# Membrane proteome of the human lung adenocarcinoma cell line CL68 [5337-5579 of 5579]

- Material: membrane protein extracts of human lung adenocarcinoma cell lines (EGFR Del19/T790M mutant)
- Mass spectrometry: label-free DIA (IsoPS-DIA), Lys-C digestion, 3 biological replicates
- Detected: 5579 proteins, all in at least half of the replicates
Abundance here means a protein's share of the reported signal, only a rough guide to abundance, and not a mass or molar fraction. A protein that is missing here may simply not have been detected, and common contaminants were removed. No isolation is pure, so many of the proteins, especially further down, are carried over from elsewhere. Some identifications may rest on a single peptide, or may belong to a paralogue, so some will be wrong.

| Symbol | Accession | Name | Share (ppm) | Usual location |
| --- | --- | --- | --- | --- |
| SMURF1 | Q9HCE7 | E3 ubiquitin-protein ligase SMURF1 | 2.1 | cytoplasm and cell membrane |
| GYS1 | P13807 | Glycogen [starch] synthase, muscle | 2.1 |  |
| CYP4F11 | Q9HBI6 | Cytochrome P450 4F11 | 2.1 | endoplasmic reticulum and microsome membrane |
| SLC35G1 | Q2M3R5 | Solute carrier family 35 member G1 | 2.1 | cell membrane and endoplasmic reticulum |
| AKAP5 | P24588 | A-kinase anchor protein 5 | 2.1 | postsynaptic recycling endosome membrane and cell projection |
| PLBD2 | Q8NHP8 | Putative phospholipase B-like 2 | 2.1 | lysosome |
| AVEN | Q9NQS1 | Cell death regulator Aven | 2.1 | endomembrane system |
| SMC1B | Q8NDV3 | Structural maintenance of chromosomes protein 1B | 2.1 | nucleus and chromosome |
| BCAS2 | O75934 | Pre-mRNA-splicing factor SPF27 | 2.1 | nucleus and nucleolus |
| SLC35G2 | Q8TBE7 | Solute carrier family 35 member G2 | 2.1 | cell membrane and cytoplasmic vesicle |
| TSNAX | Q99598 | Translin-associated protein X | 2.1 | cytoplasm and perinuclear region |
| AP1S3 | Q96PC3 | AP-1 complex subunit sigma-3 | 2.1 | Golgi and cytoplasmic vesicle membrane |
| ACSM4 | P0C7M7 | Acyl-coenzyme A synthetase ACSM4, mitochondrial | 2.1 | mitochondrion |
| CACHD1 | Q5VU97 | VWFA and cache domain-containing protein 1 | 2.1 | membrane |
| C1orf198 | Q9H425 | Uncharacterized protein C1orf198 | 2.1 | cytoplasm |
| TCF25 | Q9BQ70 | Ribosome quality control complex subunit TCF25 | 2.1 | nucleus and cytoplasm |
| SMAD6 | O43541 | Mothers against decapentaplegic homolog 6 | 2 | nucleus |
| BAIAP3 | O94812 | BAI1-associated protein 3 | 2 | cytoplasm and cytosol |
| NSUN5P2 | Q63ZY6 | Putative methyltransferase NSUN5C | 2 |  |
| DTD1 | Q8TEA8 | D-aminoacyl-tRNA deacylase 1 | 2 | nucleus and cytoplasm |
| RPA2 | P15927 | Replication protein A 32 kDa subunit | 2 | nucleus and pml body |
| SULF2 | Q8IWU5 | Extracellular sulfatase Sulf-2 | 2 | endoplasmic reticulum and Golgi |
| DGKD | Q16760 | Diacylglycerol kinase delta | 2 | membrane and clathrin-coated pit |
| C1orf226 | A1L170 | Uncharacterized protein C1orf226 | 2 |  |
| POLA1 | P09884 | DNA polymerase alpha catalytic subunit | 2 | nucleus and cytoplasm |
| UTP25 | Q68CQ4 | U3 small nucleolar RNA-associated protein 25 homolog | 2 | nucleus and nucleolus |
| GCNT2 | Q8N0V5 | N-acetyllactosaminide beta-1,6-N-acetylglucosaminyl-transferase | 1.9 | Golgi |
| CTDSP2 | O14595 | Carboxy-terminal domain RNA polymerase II polypeptide A small phosphatase 2 | 1.9 | nucleus |
| PLIN2 | Q99541 | Perilipin-2 | 1.9 | membrane and lipid droplet |
| RBFOX2/RBFOX1 | O43251 | RNA binding protein fox-1 homolog 2 | 1.9 | nucleus and cytoplasm |
| SUSD1 | Q6UWL2 | Sushi domain-containing protein 1 | 1.9 | membrane |
| BTN3A1 | O00481 | Butyrophilin subfamily 3 member A1 | 1.9 | cell membrane |
| TMEM233 | B4DJY2 | Transmembrane protein 233 | 1.9 | cell membrane |
| ACTL6A | O96019 | Actin-like protein 6A | 1.9 | nucleus |
| POLR3A | O14802 | DNA-directed RNA polymerase III subunit RPC1 | 1.9 | nucleus and cytoplasm |
| UQCC4 | Q4G0I0 | Ubiquinol-cytochrome c reductase complex assembly factor 4 | 1.9 | mitochondrion |
| EYA3 | Q99504 | Protein phosphatase EYA3 | 1.9 | cytoplasm and nucleus |
| PNPLA4 | P41247 | Patatin-like phospholipase domain-containing protein 4 | 1.9 | mitochondrion |
| MARS2 | Q96GW9 | Methionine--tRNA ligase, mitochondrial | 1.9 | mitochondrion |
| MORF4L1 | Q9UBU8 | Mortality factor 4-like protein 1 | 1.9 | nucleus |
| FUT11 | Q495W5 | GDP-fucose protein O-fucosyltransferase 4 | 1.9 | endoplasmic reticulum |
| PCDHB11 | Q9Y5F2 | Protocadherin beta-11 | 1.9 | cell membrane |
| NUP50 | Q9UKX7 | Nuclear pore complex protein Nup50 | 1.9 | nucleus and nuclear pore complex |
| RGS9 | O75916 | Regulator of G-protein signaling 9 | 1.8 | membrane |
| UTP18 | Q9Y5J1 | U3 small nucleolar RNA-associated protein 18 homolog | 1.8 | nucleus and nucleolus |
| ITPRIPL2 | Q3MIP1 | Inositol 1,4,5-trisphosphate receptor-interacting protein-like 2 | 1.8 | membrane |
| MPPE1 | Q53F39 | Metallophosphoesterase 1 | 1.8 | endoplasmic reticulum |
| EFHD1 | Q9BUP0 | EF-hand domain-containing protein D1 | 1.8 | mitochondrion |
| ESYT3 | A0FGR9 | Extended synaptotagmin-3 | 1.8 | cell membrane and endoplasmic reticulum |
| TAF6L | Q9Y6J9 | TAF6-like RNA polymerase II p300/CBP-associated factor-associated factor 65 kDa subunit 6L | 1.8 | nucleus |
| LARGE2 | Q8N3Y3 | Xylosyl- and glucuronyltransferase LARGE2 | 1.8 | Golgi |
| MDC1 | Q14676 | Mediator of DNA damage checkpoint protein 1 | 1.8 | nucleus and chromosome |
| IMPA2 | O14732 | Inositol monophosphatase 2 | 1.7 | cytoplasm |
| HSPA14 | Q0VDF9 | Heat shock 70 kDa protein 14 | 1.7 | cytoplasm and cytosol |
| POLB | P06746 | DNA polymerase beta | 1.7 | nucleus and cytoplasm |
| DDX60L | Q5H9U9 | Probable ATP-dependent RNA helicase DDX60-like | 1.7 |  |
| STRADB | Q9C0K7 | STE20-related kinase adapter protein beta | 1.7 | nucleus and cytoplasm |
| TPM2 | P07951 | Tropomyosin beta chain | 1.7 | cytoplasm and cytoskeleton |
| ZFYVE16 | Q7Z3T8 | Zinc finger FYVE domain-containing protein 16 | 1.7 | cytoplasm and early endosome membrane |
| TTC39B | Q5VTQ0 | Tetratricopeptide repeat protein 39B | 1.7 |  |
| ZZEF1 | O43149 | Zinc finger ZZ-type and EF-hand domain-containing protein 1 | 1.7 |  |
| H3-4 | Q16695 | Histone H3.1t | 1.7 | nucleus and chromosome |
| ADAM23 | O75077 | Disintegrin and metalloproteinase domain-containing protein 23 | 1.7 | cell membrane and secreted |
| RNF167 | Q9H6Y7 | E3 ubiquitin-protein ligase RNF167 | 1.7 | lysosome and endosome membrane |
| UHRF1 | Q96T88 | E3 ubiquitin-protein ligase UHRF1 | 1.7 | nucleus |
| MAPRE2 | Q15555 | Microtubule-associated protein RP/EB family member 2 | 1.7 | cytoplasm and cytoskeleton |
| FAM83H | Q6ZRV2 | Protein FAM83H | 1.6 | cytoplasm and cytoskeleton |
| SIPA1 | Q96FS4 | Signal-induced proliferation-associated protein 1 | 1.6 | nucleus and cytoplasm |
| AMDHD2 | Q9Y303 | N-acetylglucosamine-6-phosphate deacetylase | 1.6 |  |
| PHKG2 | P15735 | Phosphorylase b kinase gamma catalytic chain, liver/testis isoform | 1.6 |  |
| TRIM5 | Q9C035 | Tripartite motif-containing protein 5 | 1.6 | cytoplasm and nucleus |
| PARVB | Q9HBI1 | Beta-parvin | 1.6 | cell junction and focal adhesion |
| MICA | Q29983 | MHC class I polypeptide-related sequence A | 1.6 | cell membrane and cytoplasm |
| CARMIL1 | Q5VZK9 | F-actin-uncapping protein LRRC16A | 1.6 | cytoplasm and cytoskeleton |
| GTF2H3 | Q13889 | General transcription factor IIH subunit 3 | 1.6 | nucleus |
| PDCL3 | Q9H2J4 | Phosducin-like protein 3 | 1.6 | cytoplasm and perinuclear region |
| KNOP1 | Q1ED39 | Lysine-rich nucleolar protein 1 | 1.6 | nucleus and nucleolus |
| MTTP | P55157 | Microsomal triglyceride transfer protein large subunit | 1.6 | endoplasmic reticulum and Golgi |
| WAPL | Q7Z5K2 | Wings apart-like protein homolog | 1.6 | nucleus and chromosome |
| RBM19 | Q9Y4C8 | Probable RNA-binding protein 19 | 1.5 | nucleus and nucleolus |
| ATOSA | Q32MH5 | Atos homolog protein A | 1.5 | nucleus |
| PPM1B | O75688 | Protein phosphatase 1B | 1.5 | cytoplasm and cytosol |
| DDX49 | Q9Y6V7 | Probable ATP-dependent RNA helicase DDX49 | 1.5 | nucleus and nucleolus |
| KIF21A | Q7Z4S6 | Kinesin-like protein KIF21A | 1.5 | cytoplasm and cytoskeleton |
| TMED8 | Q6PL24 | Protein TMED8 | 1.5 |  |
| FBXW11 | Q9UKB1 | F-box/WD repeat-containing protein 11 | 1.5 | cytoplasm and nucleus |
| SLC8A1 | P32418 | Sodium/calcium exchanger 1 | 1.5 | cell membrane |
| CDCA8 | Q53HL2 | Borealin | 1.5 | nucleus and nucleolus |
| EXOSC9 | Q06265 | Exosome complex component RRP45 | 1.5 | cytoplasm and nucleus |
| PWP1 | Q13610 | Periodic tryptophan protein 1 homolog | 1.5 | nucleus and nucleolus |
| PFDN2 | Q9UHV9 | Prefoldin subunit 2 | 1.5 | nucleus and cytoplasm |
| PCIF1 | Q9H4Z3 | mRNA (2'-O-methyladenosine-N(6)-)-methyltransferase | 1.5 | nucleus |
| PPP1R15B | Q5SWA1 | Protein phosphatase 1 regulatory subunit 15B | 1.5 |  |
| MAP3K20 | Q9NYL2 | Mitogen-activated protein kinase kinase kinase 20 | 1.5 | cytoplasm and nucleus |
| WDR59 | Q6PJI9 | GATOR2 complex protein WDR59 | 1.5 | lysosome |
| NR3C1 | P04150 | Glucocorticoid receptor | 1.5 | cytoplasm and nucleus |
| CERCAM | Q5T4B2 | Inactive glycosyltransferase 25 family member 3 | 1.5 | endoplasmic reticulum |
| OPN3 | Q9H1Y3 | Opsin-3 | 1.5 | cell membrane and cytoplasm |
| SCN9A | Q15858 | Sodium channel protein type 9 subunit alpha | 1.4 | cell membrane and cell projection |
| ADGRG2 | Q8IZP9 | Adhesion G-protein coupled receptor G2 | 1.4 | apical cell membrane |
| COPS7B | Q9H9Q2 | COP9 signalosome complex subunit 7b | 1.4 | cytoplasm and nucleus |
| TMC4 | Q7Z404 | Voltage-gated chloride channel TMC4 | 1.4 | membrane |
| LSAMP | Q13449 | Limbic system-associated membrane protein | 1.4 | cell membrane |
| FASTKD1 | Q53R41 | FAST kinase domain-containing protein 1, mitochondrial | 1.4 | mitochondrion |
| MTRES1 | Q9P0P8 | Mitochondrial transcription rescue factor 1 | 1.4 | mitochondrion |
| FUT9 | Q9Y231 | 4-galactosyl-N-acetylglucosaminide 3-alpha-L-fucosyltransferase 9 | 1.4 | Golgi |
| SEC14L3 | Q9UDX4 | SEC14-like protein 3 | 1.4 |  |
| PITPNA | Q00169 | Phosphatidylinositol transfer protein alpha isoform | 1.4 | cytoplasm and nucleus |
| COBL | O75128 | Protein cordon-bleu | 1.4 | cell membrane and cytoplasm |
| COL6A2 | P12110 | Collagen alpha-2(VI) chain | 1.4 | secreted and extracellular space |
| ERI3 | O43414 | ERI1 exoribonuclease 3 | 1.4 |  |
| RIGI | O95786 | Antiviral innate immune response receptor RIG-I | 1.4 | cytoplasm and cell projection |
| HMCES | Q96FZ2 | Abasic site processing protein HMCES | 1.4 | chromosome |
| ARHGEF6 | Q15052 | Rho guanine nucleotide exchange factor 6 | 1.4 | cell projection and lamellipodium |
| TBC1D2 | Q9BYX2 | TBC1 domain family member 2A | 1.4 | cytoplasm and cytoplasmic vesicle |
| SPIRE1 | Q08AE8 | Protein spire homolog 1 | 1.3 | cytoplasm and cytoskeleton |
| FNTA | P49354 | Protein farnesyltransferase/geranylgeranyltransferase type-1 subunit alpha | 1.3 |  |
| NCR3LG1 | Q68D85 | Natural cytotoxicity triggering receptor 3 ligand 1 | 1.3 | cell membrane |
| GSTCD | Q8NEC7 | Glutathione S-transferase C-terminal domain-containing protein | 1.3 | cytoplasm |
| PNISR | Q8TF01 | Arginine/serine-rich protein PNISR | 1.3 | nucleus |
| NCDN | Q9UBB6 | Neurochondrin | 1.3 | cytoplasm and cytosol |
| FAM136A | Q96C01 | Protein FAM136A | 1.3 |  |
| HERPUD1 | Q15011 | Homocysteine-responsive endoplasmic reticulum-resident ubiquitin-like domain member 1 protein | 1.3 | endoplasmic reticulum |
| MIGA2 | Q7L4E1 | Mitoguardin 2 | 1.3 | mitochondrion |
| PPP6R1 | Q9UPN7 | Serine/threonine-protein phosphatase 6 regulatory subunit 1 | 1.3 | cytoplasm |
| RIPK2 | O43353 | Receptor-interacting serine/threonine-protein kinase 2 | 1.3 | cytoplasm and cell membrane |
| MEF2A/MEF2C/MEF2D | Q02078 | Myocyte-specific enhancer factor 2A | 1.3 | nucleus |
| ARHGEF11 | O15085 | Rho guanine nucleotide exchange factor 11 | 1.3 | cytoplasm and membrane |
| ATP13A4 | Q4VNC1 | Probable cation-transporting ATPase 13A4 | 1.3 | early endosome membrane and late endosome membrane |
| BTN3A2 | P78410 | Butyrophilin subfamily 3 member A2 | 1.3 | cell membrane |
| CEP78 | Q5JTW2 | Centrosomal protein of 78 kDa | 1.3 | cytoplasm and cytoskeleton |
| REEP1 | Q9H902 | Receptor expression-enhancing protein 1 | 1.3 | membrane and mitochondrion |
| UBL5 | Q9BZL1 | Ubiquitin-like protein 5 | 1.3 | cytoplasm and nucleus |
| ST8SIA4 | Q92187 | CMP-N-acetylneuraminate-poly-alpha-2,8-sialyltransferase | 1.3 | Golgi and secreted |
| COL5A1 | P20908 | Collagen alpha-1(V) chain | 1.2 | secreted and extracellular space |
| CHEK1 | O14757 | Serine/threonine-protein kinase Chk1 | 1.2 | nucleus and chromosome |
| CFI | P05156 | Complement factor I | 1.2 | secreted and extracellular space |
| DRC7 | Q8IY82 | Dynein regulatory complex subunit 7 | 1.2 | cell projection and cilium |
| TIMM17A | Q99595 | Mitochondrial import inner membrane translocase subunit Tim17-A | 1.2 | mitochondrion |
| GALNT18 | Q6P9A2 | Polypeptide N-acetylgalactosaminyltransferase 18 | 1.2 | Golgi |
| TDRD7 | Q8NHU6 | Tudor domain-containing protein 7 | 1.2 | cytoplasm |
| RAB3B | P20337 | Ras-related protein Rab-3B | 1.2 | cell membrane and Golgi |
| RAB11FIP5 | Q9BXF6 | Rab11 family-interacting protein 5 | 1.2 | cytoplasm and recycling endosome membrane |
| ANGEL1 | Q9UNK9 | Protein angel homolog 1 | 1.2 |  |
| RFNG | Q9Y644 | Beta-1,3-N-acetylglucosaminyltransferase radical fringe | 1.2 | Golgi |
| DIPK1B | Q5VUD6 | Divergent protein kinase domain 1B | 1.1 | endoplasmic reticulum |
| CDC123 | O75794 | Translation initiation factor eIF2 assembly protein | 1.1 | cytoplasm |
| SCIN | Q9Y6U3 | Scinderin | 1.1 | cytoplasm and cytoskeleton |
| CIP2A | Q8TCG1 | Protein CIP2A | 1.1 | cytoplasm and chromosome |
| BABAM2 | Q9NXR7 | BRISC and BRCA1-A complex member 2 | 1.1 | cytoplasm and nucleus |
| TTC39C | Q8N584 | Tetratricopeptide repeat protein 39C | 1.1 |  |
| TMEM263 | Q8WUH6 | Transmembrane protein 263 | 1.1 | membrane |
| PEX11A | O75192 | Peroxisomal membrane protein 11A | 1.1 | peroxisome |
| DNAJC22 | Q8N4W6 | DnaJ homolog subfamily C member 22 | 1.1 | membrane |
| UMODL1 | Q5DID0 | Uromodulin-like 1 | 1.1 | cell membrane and cytoplasm |
| SEPTIN8 | Q92599 | Septin-8 | 1.1 | cytoplasm and cytoskeleton |
| FBXO30 | Q8TB52 | F-box only protein 30 | 1.1 |  |
| ROR2 | Q01974 | Tyrosine-protein kinase transmembrane receptor ROR2 | 1 | cell membrane |
| CNPY2 | Q9Y2B0 | Protein canopy homolog 2 | 1 | endoplasmic reticulum |
| CRYZL1 | O95825 | Quinone oxidoreductase-like protein 1 | 1 | early endosome |
| HOOK3 | Q86VS8 | Protein Hook homolog 3 | 1 | cytoplasm and cytoskeleton |
| BRD2 | P25440 | Bromodomain-containing protein 2 | 1 | nucleus and chromosome |
| CALCRL | Q16602 | Calcitonin gene-related peptide type 1 receptor | 1 | cell membrane |
| CFH | P08603 | Complement factor H | 1 | secreted |
| AGA | P20933 | N(4)-(beta-N-acetylglucosaminyl)-L-asparaginase | 1 | lysosome |
| ISYNA1 | Q9NPH2 | Inositol-3-phosphate synthase 1 | 1 | cytoplasm |
| NAT1 | P18440 | Arylamine N-acetyltransferase 1 | 1 | cytoplasm |
| IFNAR2 | P48551 | Interferon alpha/beta receptor 2 | 1 | cell membrane and secreted |
| POP4 | O95707 | Ribonuclease P protein subunit p29 | 1 | nucleus and nucleolus |
| ATG2A | Q2TAZ0 | Autophagy-related protein 2 homolog A | 0.99 | preautophagosomal structure membrane and lipid droplet |
| ABCF3 | Q9NUQ8 | ATP-binding cassette sub-family F member 3 | 0.97 |  |
| TOX3/TOX4/TOX | O15405 | TOX high mobility group box family member 3 | 0.96 | nucleus |
| CLUH | O75153 | Clustered mitochondria protein homolog | 0.96 | cytoplasm and cytoplasmic granule |
| SEMG1 | P04279 | Semenogelin-1 | 0.96 | secreted |
| ELOA | Q14241 | Elongin-A | 0.93 | nucleus |
| SCN1B | Q07699 | Sodium channel regulatory subunit beta-1 | 0.91 | cell membrane and perikaryon |
| PCDHA8 | Q9Y5H6 | Protocadherin alpha-8 | 0.91 | cell membrane |
| MECP2 | P51608 | Methyl-CpG-binding protein 2 | 0.89 | nucleus |
| SESTD1 | Q86VW0 | SEC14 domain and spectrin repeat-containing protein 1 | 0.89 |  |
| HPSE | Q9Y251 | Heparanase | 0.88 | lysosome and secreted |
| HS1BP3 | Q53T59 | HCLS1-binding protein 3 | 0.87 |  |
| TACC2 | O95359 | Transforming acidic coiled-coil-containing protein 2 | 0.87 | cytoplasm and nucleus |
| HSPA12A | O43301 | Heat shock 70 kDa protein 12A | 0.85 | cytoplasm and nucleus |
| SLC25A36 | Q96CQ1 | Solute carrier family 25 member 36 | 0.84 | mitochondrion |
| MRPL48 | Q96GC5 | Large ribosomal subunit protein mL48 | 0.84 | mitochondrion |
| PHF6 | Q8IWS0 | PHD finger protein 6 | 0.83 | nucleus and nucleolus |
| SLC15A3 | Q8IY34 | Solute carrier family 15 member 3 | 0.83 | lysosome and endosome membrane |
| PIP5K1C | O60331 | Phosphatidylinositol 4-phosphate 5-kinase type-1 gamma | 0.82 | cell membrane and endomembrane system |
| SLC25A43 | Q8WUT9 | Solute carrier family 25 member 43 | 0.82 | mitochondrion |
| ORC6 | Q9Y5N6 | Origin recognition complex subunit 6 | 0.77 | nucleus |
| TMEM30CP | A0ZSE6 | Cell cycle control protein 50C | 0.76 | membrane |
| METTL21A | Q8WXB1 | Protein N-lysine methyltransferase METTL21A | 0.75 | cytoplasm |
| GYG2 | O15488 | Glycogenin-2 | 0.73 | cytoplasm and nucleus |
| IPO11 | Q9UI26 | Importin-11 | 0.71 | cytoplasm and nucleus |
| SPRING1 | Q9H741 | SREBP regulating gene protein | 0.71 | Golgi |
| HSD17B6 | O14756 | 17-beta-hydroxysteroid dehydrogenase type 6 | 0.7 | microsome membrane and early endosome membrane |
| FCGBP | Q9Y6R7 | IgGFc-binding protein | 0.7 | secreted |
| ST6GAL2 | Q96JF0 | Beta-galactoside alpha-2,6-sialyltransferase 2 | 0.7 | Golgi |
| HPS5 | Q9UPZ3 | BLOC-2 complex member HPS5 | 0.68 | cytoplasm and cytosol |
| ATPAF2 | Q8N5M1 | ATP synthase mitochondrial F1 complex assembly factor 2 | 0.68 | mitochondrion |
| ANXA8L1 | Q5VT79 | Annexin A8-like protein 1 | 0.67 |  |
| NAGLU | P54802 | Alpha-N-acetylglucosaminidase | 0.67 | lysosome |
| POLR3B | Q9NW08 | DNA-directed RNA polymerase III subunit RPC2 | 0.65 | nucleus and cytoplasm |
| TUBGCP4 | Q9UGJ1 | Gamma-tubulin complex component 4 | 0.65 | cytoplasm and cytoskeleton |
| PRKAR1B | P31321 | cAMP-dependent protein kinase type I-beta regulatory subunit | 0.65 | cell membrane |
| CDV3 | Q9UKY7 | Protein CDV3 homolog | 0.63 | cytoplasm |
| KATNB1 | Q9BVA0 | Katanin p80 WD40 repeat-containing subunit B1 | 0.63 | cytoplasm and cytoskeleton |
| FAM120B | Q96EK7 | Constitutive coactivator of peroxisome proliferator-activated receptor gamma | 0.63 | nucleus |
| MCL1 | Q07820 | Induced myeloid leukemia cell differentiation protein Mcl-1 | 0.61 | membrane and cytoplasm |
| NEK6 | Q9HC98 | Serine/threonine-protein kinase Nek6 | 0.6 | cytoplasm and nucleus |
| MSTO1 | Q9BUK6 | Protein misato homolog 1 | 0.6 | mitochondrion and cytoplasm |
| PPIP5K2 | O43314 | Inositol hexakisphosphate and diphosphoinositol-pentakisphosphate kinase 2 | 0.58 | cytoplasm and cytosol |
| FTO | Q9C0B1 | Alpha-ketoglutarate-dependent dioxygenase FTO | 0.58 | nucleus and cytoplasm |
| SERPINA9 | Q86WD7 | Serpin A9 | 0.55 | secreted and cytoplasm |
| METTL8 | Q9H825 | tRNA N(3)-cytidine methyltransferase METTL8, mitochondrial | 0.55 | mitochondrion |
| MUC5AC | P98088 | Mucin-5AC | 0.54 | secreted |
| CTCF | P49711 | Transcriptional repressor CTCF | 0.5 | nucleus and nucleoplasm |
| PPIL2 | Q13356 | RING-type E3 ubiquitin-protein ligase PPIL2 | 0.5 | nucleus |
| ADAMTS12 | P58397 | A disintegrin and metalloproteinase with thrombospondin motifs 12 | 0.49 | secreted and extracellular space |
| EMC9 | Q9Y3B6 | ER membrane protein complex subunit 9 | 0.49 | endoplasmic reticulum |
| STRN | O43815 | Striatin | 0.48 | cytoplasm and membrane |
| DNAJC8 | O75937 | DnaJ homolog subfamily C member 8 | 0.47 | nucleus |
| TBCK | Q8TEA7 | TBC domain-containing protein kinase-like protein | 0.46 | cytoplasm and cytoskeleton |
| PRAG1 | Q86YV5 | Inactive tyrosine-protein kinase PRAG1 | 0.45 | cytoplasm and cell junction |
| PSMG2 | Q969U7 | Proteasome assembly chaperone 2 | 0.44 | nucleus |
| NEMP1 | O14524 | Nuclear envelope integral membrane protein 1 | 0.41 | nucleus |
| RALGAPA1 | Q6GYQ0 | Ral GTPase-activating protein subunit alpha-1 | 0.41 | cytoplasm and nucleus |
| SMC6 | Q96SB8 | Structural maintenance of chromosomes protein 6 | 0.39 | nucleus and chromosome |
| NUFIP2 | Q7Z417 | FMR1-interacting protein NUFIP2 | 0.38 | nucleus and cytoplasm |
| DCTN5 | Q9BTE1 | Dynactin subunit 5 | 0.35 | cytoplasm and cytoskeleton |
| MNAT1 | P51948 | CDK-activating kinase assembly factor MAT1 | 0.34 | nucleus |
| ANKRD13A | Q8IZ07 | Ankyrin repeat domain-containing protein 13A | 0.34 | cell membrane and late endosome |
| DHRS2 | Q13268 | Dehydrogenase/reductase SDR family member 2, mitochondrial | 0.33 | mitochondrion and nucleus |
| TMEM201 | Q5SNT2 | Transmembrane protein 201 | 0.32 | nucleus and cytoplasm |
| SAYSD1 | Q9NPB0 | SAYSvFN domain-containing protein 1 | 0.3 | endoplasmic reticulum and cytoplasmic vesicle membrane |
| SMG6 | Q86US8 | Telomerase-binding protein EST1A | 0.3 | nucleus and nucleolus |
| TATDN1 | Q6P1N9 | Deoxyribonuclease TATDN1 | 0.29 | nucleus |
| BRD8 | Q9H0E9 | Bromodomain-containing protein 8 | 0.25 | nucleus |
| RSL24D1 | Q9UHA3 | Probable ribosome biogenesis protein RLP24 | 0.24 | nucleus and nucleolus |
| ASRGL1 | Q7L266 | Isoaspartyl peptidase/L-asparaginase | 0.2 | cytoplasm |
| CYB5R4 | Q7L1T6 | Cytochrome b5 reductase 4 | 0.14 | endoplasmic reticulum |
| NUP35 | Q8NFH5 | Nucleoporin NUP35 | 0.14 | nucleus and nuclear pore complex |
| TLCD1 | Q96CP7 | TLC domain-containing protein 1 | 0.083 | cell membrane |